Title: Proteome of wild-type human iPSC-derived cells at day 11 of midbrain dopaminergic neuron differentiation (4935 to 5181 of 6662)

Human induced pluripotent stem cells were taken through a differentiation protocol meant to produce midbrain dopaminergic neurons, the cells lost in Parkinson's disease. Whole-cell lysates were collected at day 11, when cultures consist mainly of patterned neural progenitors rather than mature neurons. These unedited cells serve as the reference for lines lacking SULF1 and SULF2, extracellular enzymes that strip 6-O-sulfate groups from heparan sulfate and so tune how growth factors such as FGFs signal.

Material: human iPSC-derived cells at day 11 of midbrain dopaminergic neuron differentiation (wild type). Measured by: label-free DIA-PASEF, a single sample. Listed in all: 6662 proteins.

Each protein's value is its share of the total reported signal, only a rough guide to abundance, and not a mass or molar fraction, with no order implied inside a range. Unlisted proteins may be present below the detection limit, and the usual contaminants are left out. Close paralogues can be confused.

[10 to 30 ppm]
symbol,protein name
ABHD17B,Alpha/beta hydrolase domain-containing protein 17B
ABITRAM,Protein Abitram
ACOT8,Acyl-coenzyme A thioesterase 8
ACTR1B,Beta-centractin
ADGRL2,Adhesion G protein-coupled receptor L2
ADGRL3,Adhesion G protein-coupled receptor L3
AEBP2,Zinc finger protein AEBP2
AHCYL2,Adenosylhomocysteinase 3
ALAD,Delta-aminolevulinic acid dehydratase
ALDH1A1,Aldehyde dehydrogenase 1A1
ALDH5A1,"Succinate-semialdehyde dehydrogenase, mitochondrial"
ANKHD1,Ankyrin repeat and KH domain-containing protein 1
ANKRD50,Ankyrin repeat domain-containing protein 50
AP5Z1,AP-5 complex subunit zeta-1
ARHGEF16,Rho guanine nucleotide exchange factor 16
ATP11C,Phospholipid-transporting ATPase IG
ATP6AP2,Renin receptor
B3GLCT,"Beta-1,3-glucosyltransferase"
BBS1,BBSome complex member BBS1
BDH1,"D-beta-hydroxybutyrate dehydrogenase, mitochondrial"
BIN1,Myc box-dependent-interacting protein 1
BMP7,Bone morphogenetic protein 7
BTBD2,BTB/POZ domain-containing protein 2
C1GALT1,Glycoprotein-N-acetylgalactosamine 3-beta-galactosyltransferase 1
C2orf69,Mitochondrial protein C2orf69
CACTIN,Splicing factor Cactin
CADPS,Calcium-dependent secretion activator 1
CALB2,Calretinin
CAND2,Cullin-associated NEDD8-dissociated protein 2
CASP9,Caspase-9
CCDC86,Coiled-coil domain-containing protein 86
CDC7,Cell division cycle 7-related protein kinase
CDK5RAP1,Mitochondrial tRNA methylthiotransferase CDK5RAP1
CEP41,Centrosomal protein of 41 kDa
CERS2,Ceramide synthase 2
CHAF1B,Chromatin assembly factor 1 subunit B
CHCHD1,Small ribosomal subunit protein mS37
CHSY1,Chondroitin sulfate synthase 1
CIR1,Corepressor interacting with RBPJ 1
CKAP2,Cytoskeleton-associated protein 2
CLCN6,H(+)/Cl(-) exchange transporter 6
COG1,Conserved oligomeric Golgi complex subunit 1
COIL,Coilin
COMMD7,COMM domain-containing protein 7
CTBS,Di-N-acetylchitobiase
CUEDC2,CUE domain-containing protein 2
CYBC1,Cytochrome b-245 chaperone 1
DCAF5,DDB1- and CUL4-associated factor 5
DDB2,DNA damage-binding protein 2
DDX55,ATP-dependent RNA helicase DDX55
DECR1,"2,4-dienoyl-CoA reductase [(3E)-enoyl-CoA-producing], mitochondrial"
DENND10P1/DENND10,Putative DENN domain-containing protein 10 B
DHX8,ATP-dependent RNA helicase DHX8
DIDO1,Death-inducer obliterator 1
DLGAP5,Disks large-associated protein 5
DNAJC17,DnaJ homolog subfamily C member 17
DOCK11,Dedicator of cytokinesis protein 11
DSCC1,Sister chromatid cohesion protein DCC1
DYM,Dymeclin
EDC3,Enhancer of mRNA-decapping protein 3
EFNB3,Ephrin-B3
EFR3B,Protein EFR3 homolog B
EIF2D,Eukaryotic translation initiation factor 2D
EIPR1,EARP and GARP complex-interacting protein 1
ELFN1,Protein ELFN1
ENGASE,Cytosolic endo-beta-N-acetylglucosaminidase
ENO3,Beta-enolase
ERCC3,General transcription and DNA repair factor IIH helicase/translocase subunit XPB
FADD,FAS-associated death domain protein
FAM171A2,Protein FAM171A2
FBXL19,F-box/LRR-repeat protein 19
FIG4,Polyphosphoinositide phosphatase
FKBP14,Peptidyl-prolyl cis-trans isomerase FKBP14
FNBP4,Formin-binding protein 4
FOXK2,Forkhead box protein K2
FPGT,Fucose-1-phosphate guanylyltransferase
GABARAPL2,Gamma-aminobutyric acid receptor-associated protein-like 2
GALE,UDP-glucose 4-epimerase
GALNT12,Polypeptide N-acetylgalactosaminyltransferase 12
GCFC2,Intron Large complex component GCFC2
GOSR1,Golgi SNAP receptor complex member 1
GRAMD1A,Protein Aster-A
GRB10,Growth factor receptor-bound protein 10
GRK2,Beta-adrenergic receptor kinase 1
HAUS6,HAUS augmin-like complex subunit 6
IAH1,Isoamyl acetate-hydrolyzing esterase 1 homolog
IKBKG,NF-kappa-B essential modulator
IREB2,Iron-responsive element-binding protein 2
ITPK1,Inositol-tetrakisphosphate 1-kinase
JUND,Transcription factor JunD
KCT2,Keratinocyte-associated transmembrane protein 2
KDM4A,Lysine-specific demethylase 4A
KIAA1958,Uncharacterized protein KIAA1958
KIF3A,Kinesin-like protein KIF3A
KIF7,Kinesin-like protein KIF7
LEMD3,Inner nuclear membrane protein Man1
LIMK2,LIM domain kinase 2
LRCH4,Leucine-rich repeat and calponin homology domain-containing protein 4
LRRC41,Leucine-rich repeat-containing protein 41
LYRM4,LYR motif-containing protein 4
MAGI2,"Membrane-associated guanylate kinase, WW and PDZ domain-containing protein 2"
MAP2K5,Dual specificity mitogen-activated protein kinase kinase 5
MAP2K7,Dual specificity mitogen-activated protein kinase kinase 7
MAP4K5,Mitogen-activated protein kinase kinase kinase kinase 5
MBD1,Methyl-CpG-binding domain protein 1
MBNL2/MBNL1,Muscleblind-like protein 2
MCAM,Cell surface glycoprotein MUC18
MED27,Mediator of RNA polymerase II transcription subunit 27
MED30,Mediator of RNA polymerase II transcription subunit 30
MEIS3P1,Putative homeobox protein Meis3-like 1
METTL9,Protein-L-histidine N-pros-methyltransferase
MFF,Mitochondrial fission factor
MICU1,"Calcium uptake protein 1, mitochondrial"
MOCS2,Molybdopterin synthase catalytic subunit
MPDZ,Multiple PDZ domain protein
MRPL10,Large ribosomal subunit protein uL10m
MRPL16,Large ribosomal subunit protein uL16m
MRPL23,Large ribosomal subunit protein uL23m
MRRF,"Ribosome-recycling factor, mitochondrial"
MTCL2,Microtubule cross-linking factor 2
MTFR1L,Mitochondrial fission regulator 1-like
MTHFSD,Methenyltetrahydrofolate synthase domain-containing protein
NAA20,N-alpha-acetyltransferase 20
NAT1,Arylamine N-acetyltransferase 1
NCBP3,Nuclear cap-binding protein subunit 3
NCKIPSD,NCK-interacting protein with SH3 domain
NCOR1,Nuclear receptor corepressor 1
NECAB2,N-terminal EF-hand calcium-binding protein 2
NECTIN1,Nectin-1
NEIL2,Endonuclease 8-like 2
NEK1,Serine/threonine-protein kinase Nek1
NMNAT1,Nicotinamide/nicotinic acid mononucleotide adenylyltransferase 1
NOSIP,Nitric oxide synthase-interacting protein
NRBF2,Nuclear receptor-binding factor 2
NSD1,"Histone-lysine N-methyltransferase, H3 lysine-36 specific"
NSMCE3,Non-structural maintenance of chromosomes element 3 homolog
NUDCD3,NudC domain-containing protein 3
NUFIP1,FMR1-interacting protein NUFIP1
NUMB,Protein numb homolog
NUSAP1,Nucleolar and spindle-associated protein 1
OSTF1,Osteoclast-stimulating factor 1
PALD1,Paladin
PANK2,"Pantothenate kinase 2, mitochondrial"
PAXX,Protein PAXX
PBLD,Phenazine biosynthesis-like domain-containing protein
PCDHGB6,Protocadherin gamma-B6
PDCD7,Programmed cell death protein 7
PHKA2,"Phosphorylase b kinase regulatory subunit alpha, liver isoform"
PIK3CB,"Phosphatidylinositol 4,5-bisphosphate 3-kinase catalytic subunit beta isoform"
PLA2G6,85/88 kDa calcium-independent phospholipase A2
PLCB4,"1-phosphatidylinositol 4,5-bisphosphate phosphodiesterase beta-4"
PLEKHG1,Pleckstrin homology domain-containing family G member 1
PLEKHG3,Pleckstrin homology domain-containing family G member 3
PLTP,Phospholipid transfer protein
POLA2,DNA polymerase alpha subunit B
PPM1E,Protein phosphatase 1E
PPM1F,Protein phosphatase 1F
PPP1R12C,Protein phosphatase 1 regulatory subunit 12C
PPP1R18,Phostensin
PPP3CC,Serine/threonine-protein phosphatase 2B catalytic subunit gamma isoform
PRORP,Mitochondrial ribonuclease P catalytic subunit
PSMF1,Proteasome inhibitor PI31 subunit
PXMP2,Peroxisomal membrane protein 2
R3HCC1,R3H and coiled-coil domain-containing protein 1
RAB22A,Ras-related protein Rab-22A
RAB6B,Ras-related protein Rab-6B
RACGAP1,Rac GTPase-activating protein 1
RALBP1,RalA-binding protein 1
RASSF2,Ras association domain-containing protein 2
RASSF8,Ras association domain-containing protein 8
RBM45,RNA-binding protein 45
RELCH,RAB11-binding protein RELCH
REPIN1,DNA-binding protein REPIN1
RFX4,Transcription factor RFX4
RHOT2,Mitochondrial Rho GTPase 2
RNF213,E3 ubiquitin-protein ligase RNF213
RSPRY1,RING finger and SPRY domain-containing protein 1
RTN4IP1,"NAD(P)H oxidoreductase RTN4IP1, mitochondrial"
SACS,Sacsin
SAMD4B,Protein Smaug homolog 2
SDF4,45 kDa calcium-binding protein
SEPSECS,O-phosphoseryl-tRNA(Sec) selenium transferase
SESN3,Sestrin-3
SETD7,Histone-lysine N-methyltransferase SETD7
SFSWAP,"Splicing factor, suppressor of white-apricot homolog"
SFXN2,Sideroflexin-2
SFXN4,Sideroflexin-4
SGF29,SAGA-associated factor 29
SH3BP4,SH3 domain-binding protein 4
SHANK2,SH3 and multiple ankyrin repeat domains protein 2
SHOC2,Leucine-rich repeat protein SHOC-2
SIL1,Nucleotide exchange factor SIL1
SLC16A2,Monocarboxylate transporter 8
SLC35E1,Solute carrier family 35 member E1
SLC38A7,Sodium-coupled neutral amino acid transporter 7
SLC49A4,Solute carrier family 49 member 4
SLX9,Ribosome biogenesis protein SLX9 homolog
SMCR8,Guanine nucleotide exchange protein SMCR8
SMG7,Nonsense-mediated mRNA decay factor SMG7
SNX13,Sorting nexin-13
SORBS2,Sorbin and SH3 domain-containing protein 2
SORT1,Sortilin
SPINT2,Kunitz-type protease inhibitor 2
STXBP6,Syntaxin-binding protein 6
TAF6L,TAF6-like RNA polymerase II p300/CBP-associated factor-associated factor 65 kDa subunit 6L
TCTN1,Tectonic-1
TDP1,Tyrosyl-DNA phosphodiesterase 1
TFB1M,"Dimethyladenosine transferase 1, mitochondrial"
TFB2M,"Dimethyladenosine transferase 2, mitochondrial"
THG1L,Probable tRNA(His) guanylyltransferase
TIGAR,"Fructose-2,6-bisphosphatase TIGAR"
TMED8,Protein TMED8
TMEM256,Transmembrane protein 256
TMEM259,Membralin
TMEM30A,Cell cycle control protein 50A
TMEM68,DGAT1/2-independent enzyme synthesizing storage lipids
TRAM1,Translocating chain-associated membrane protein 1
TRAPPC5,Trafficking protein particle complex subunit 5
TRIO,Triple functional domain protein
TRNAU1AP,tRNA selenocysteine 1-associated protein 1
TSC1,Hamartin
UBE2A,Ubiquitin-conjugating enzyme E2 A
UBE2B,Ubiquitin-conjugating enzyme E2 B
UBL7,Ubiquitin-like protein 7
UBXN6,UBX domain-containing protein 6
USP19,Ubiquitin carboxyl-terminal hydrolase 19
UTY,Histone demethylase UTY
UXS1,UDP-glucuronic acid decarboxylase 1
VAMP7,Vesicle-associated membrane protein 7
VARS2,"Valine--tRNA ligase, mitochondrial"
VMA22,Vacuolar ATPase assembly protein VMA22
VRK3,Serine/threonine-protein kinase VRK3
WDCP,WD repeat and coiled-coil-containing protein
WFS1,Wolframin
XPO6,Exportin-6
XXYLT1,Xyloside xylosyltransferase 1
YES1,Tyrosine-protein kinase Yes
ZC3H4,Zinc finger CCCH domain-containing protein 4
ZDHHC3,Palmitoyltransferase ZDHHC3
ZFAND1,AN1-type zinc finger protein 1
ZFHX3,Zinc finger homeobox protein 3
ZGPAT,Zinc finger CCCH-type with G patch domain-containing protein
ZHX2,Zinc fingers and homeoboxes protein 2
ZNF22,Zinc finger protein 22
ZNF503,Zinc finger protein 503
ZNF668,Zinc finger protein 668
ZNHIT6,Box C/D snoRNA protein 1